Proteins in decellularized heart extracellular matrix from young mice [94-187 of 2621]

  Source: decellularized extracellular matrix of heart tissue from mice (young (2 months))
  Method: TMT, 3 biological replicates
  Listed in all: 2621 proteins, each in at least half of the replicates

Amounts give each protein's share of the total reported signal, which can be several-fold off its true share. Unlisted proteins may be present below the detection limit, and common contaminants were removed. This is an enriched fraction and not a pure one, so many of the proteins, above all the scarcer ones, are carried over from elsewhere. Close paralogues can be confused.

Rank,Gene,Protein,Share (%),Usual location
94,Hadh,"Hydroxyacyl-coenzyme A dehydrogenase, mitochondrial",0.1,mitochondrion and nucleus
95,Slc25a11,Mitochondrial 2-oxoglutarate/malate carrier protein,0.1,mitochondrion
96,Tln2,Talin-2,0.1,cytoplasm and cell junction
97,Speg,Striated muscle-specific serine/threonine-protein kinase,0.099,nucleus
98,Cpt1b,"Carnitine O-palmitoyltransferase 1, muscle isoform",0.099,mitochondrion
99,Pdhb,"Pyruvate dehydrogenase E1 component subunit beta, mitochondrial",0.098,mitochondrion
100,Pkm,Pyruvate kinase PKM,0.097,cytoplasm and nucleus
101,Myoz2,Myozenin-2,0.097,cytoplasm and myofibril
102,Etfa,"Electron transfer flavoprotein subunit alpha, mitochondrial",0.095,mitochondrion
103,Smyd1,Histone-lysine N-methyltransferase Smyd1,0.095,cytoplasm and nucleus
104,Fn1,Fibronectin,0.093,secreted and extracellular space
105,Tubb4b,Tubulin beta-4B chain,0.092,cytoplasm and cytoskeleton
106,Rps3a,Small ribosomal subunit protein eS1,0.092,cytoplasm and nucleus
107,Pfkm,"ATP-dependent 6-phosphofructokinase, muscle type",0.09,cytoplasm and cell projection
108,Ank2,Ankyrin-2,0.089,cytoplasm and cytoskeleton
109,Nrap,Nebulin-related-anchoring protein,0.089,
110,H3c1,Histone H3.1,0.088,nucleus and chromosome
111,Tuba4a,Tubulin alpha-4A chain,0.088,cytoplasm and cytoskeleton
112,Nipsnap2,Protein NipSnap homolog 2,0.088,mitochondrion and cytoplasm
113,Myh9,Myosin-9,0.088,cytoplasm and cytoskeleton
114,Aifm1,"Apoptosis-inducing factor 1, mitochondrial",0.087,mitochondrion and cytoplasm
115,Eef2,Elongation factor 2,0.086,cytoplasm and nucleus
116,Ndufv1,"NADH dehydrogenase [ubiquinone] flavoprotein 1, mitochondrial",0.085,mitochondrion
117,Hspa5,Endoplasmic reticulum chaperone BiP,0.085,endoplasmic reticulum and melanosome
118,Alb,Albumin,0.085,secreted
119,Atp1a1,Sodium/potassium-transporting ATPase subunit alpha-1,0.083,cell membrane and basolateral cell membrane
120,Idh3g,"Isocitrate dehydrogenase [NAD] subunit gamma 1, mitochondrial",0.083,mitochondrion
121,Got2,"Aspartate aminotransferase, mitochondrial",0.082,mitochondrion and cell membrane
122,Mccc1,"Methylcrotonoyl-CoA carboxylase subunit alpha, mitochondrial",0.081,mitochondrion
123,Ndufs1,"NADH-ubiquinone oxidoreductase 75 kDa subunit, mitochondrial",0.081,mitochondrion
124,Atp5mf,"ATP synthase F(0) complex subunit f, mitochondrial",0.08,mitochondrion
125,Myh7b,Myosin-7B,0.079,membrane
126,Col4a2,Collagen alpha-2(IV) chain,0.078,secreted and extracellular space
127,Hsp90ab1,Heat shock protein HSP 90-beta,0.078,cytoplasm and melanosome
128,Ldb3,LIM domain-binding protein 3,0.077,cytoplasm and perinuclear region
129,Rpl3,Large ribosomal subunit protein uL3,0.077,nucleus and nucleolus
130,Rpl21,Large ribosomal subunit protein eL21,0.077,cytoplasm and cytosol
131,Hk1,Hexokinase-1,0.077,mitochondrion and cytoplasm
132,Myl2,"Myosin regulatory light chain 2, ventricular/cardiac muscle isoform",0.074,cytoplasm and myofibril
133,Rpl8,Large ribosomal subunit protein uL2,0.074,cytoplasm
134,Vim,Vimentin,0.071,cytoplasm and cytoskeleton
135,Nid1,Nidogen-1,0.069,secreted and extracellular space
136,Vwa8,von Willebrand factor A domain-containing protein 8,0.068,mitochondrion
137,Etfdh,"Electron transfer flavoprotein-ubiquinone oxidoreductase, mitochondrial",0.066,mitochondrion
138,Myh14,Myosin-14,0.066,
139,Lmna,Prelamin-A/C,0.065,nucleus and nucleoplasm
140,Cpt2,"Carnitine O-palmitoyltransferase 2, mitochondrial",0.064,mitochondrion
141,Echs1,"Enoyl-CoA hydratase, mitochondrial",0.064,mitochondrion
142,Ndufs7,"NADH dehydrogenase [ubiquinone] iron-sulfur protein 7, mitochondrial",0.064,mitochondrion
143,Anxa2,Annexin A2,0.064,secreted and extracellular space
144,H1-4,Histone H1.4,0.064,nucleus and chromosome
145,Rpl6,Large ribosomal subunit protein eL6,0.064,cytoplasm and cytosol
146,Slc25a20,Mitochondrial carnitine/acylcarnitine carrier protein,0.064,mitochondrion
147,Eef1a1,Elongation factor 1-alpha 1,0.063,cytoplasm and nucleus
148,Rrbp1,Ribosome-binding protein 1,0.061,endoplasmic reticulum
149,Myo18a,Unconventional myosin-XVIIIa,0.061,Golgi and cytoplasm
150,Pdlim5,PDZ and LIM domain protein 5,0.061,postsynaptic density and presynapse
151,Acaa2,"3-ketoacyl-CoA thiolase, mitochondrial",0.06,mitochondrion
152,Prdx1,Peroxiredoxin-1,0.06,cytoplasm
153,Pcbp1,Poly(rC)-binding protein 1,0.059,nucleus and cytoplasm
154,H1-0,Histone H1.0,0.058,nucleus and chromosome
155,Lama5,Laminin subunit alpha-5,0.058,secreted and extracellular space
156,Ppib,Peptidyl-prolyl cis-trans isomerase B,0.058,endoplasmic reticulum and melanosome
157,Rps6,Small ribosomal subunit protein eS6,0.058,cytoplasm and nucleus
158,Hspa9,"Stress-70 protein, mitochondrial",0.056,mitochondrion and nucleus
159,Rpl13,Large ribosomal subunit protein eL13,0.055,cytoplasm
160,Rps25,Small ribosomal subunit protein eS25,0.054,cytoplasm
161,H2ac20,Histone H2A type 2-C,0.054,nucleus and chromosome
162,Samm50,Sorting and assembly machinery component 50 homolog,0.054,mitochondrion and cytoplasm
163,Rpl32,Large ribosomal subunit protein eL32,0.052,cytoplasm
164,Gatd3,"Glutamine amidotransferase-like class 1 domain-containing protein 3, mitochondrial",0.052,mitochondrion
165,Pdcd6ip,Programmed cell death 6-interacting protein,0.052,cytoplasm and cytosol
166,Eno1,Alpha-enolase,0.052,cytoplasm and cell membrane
167,Hspd1,"60 kDa heat shock protein, mitochondrial",0.051,mitochondrion
168,Acadl,"Long-chain specific acyl-CoA dehydrogenase, mitochondrial",0.051,mitochondrion
169,Rpl14,Large ribosomal subunit protein eL14,0.051,cytoplasm
170,Rpl36a,Large ribosomal subunit protein eL42,0.051,cytoplasm
171,Rps20,Small ribosomal subunit protein uS10,0.05,cytoplasm
172,Mypn,Myopalladin,0.05,cytoplasm and nucleus
173,Rps16,Small ribosomal subunit protein uS9,0.05,cytoplasm and nucleus
174,Anxa7,Annexin A7,0.048,
175,Uqcrfs1,"Cytochrome b-c1 complex subunit Rieske, mitochondrial",0.047,mitochondrion
176,Rps4x,Small ribosomal subunit protein eS4,0.047,cytoplasm and nucleus
177,Ndufa12,NADH dehydrogenase [ubiquinone] 1 alpha subcomplex subunit 12,0.047,mitochondrion
178,Cavin1,Caveolae-associated protein 1,0.046,membrane and caveola
179,Tln1,Talin-1,0.045,cell projection and ruffle membrane
180,Cox4i1,"Cytochrome c oxidase subunit 4 isoform 1, mitochondrial",0.043,mitochondrion
181,Dlat,"Dihydrolipoyllysine-residue acetyltransferase component of pyruvate dehydrogenase complex, mitochondrial",0.043,mitochondrion
182,Postn,Periostin,0.043,Golgi and secreted
183,Svil,Supervillin,0.042,cell membrane and cytoplasm
184,Aldh2,"Aldehyde dehydrogenase, mitochondrial",0.042,mitochondrion
185,Myo1c,Unconventional myosin-Ic,0.042,cytoplasm and nucleus
186,Rpl26,Large ribosomal subunit protein uL24,0.042,cytoplasm
187,Sorbs2,Sorbin and SH3 domain-containing protein 2,0.042,cytoplasm and perinuclear region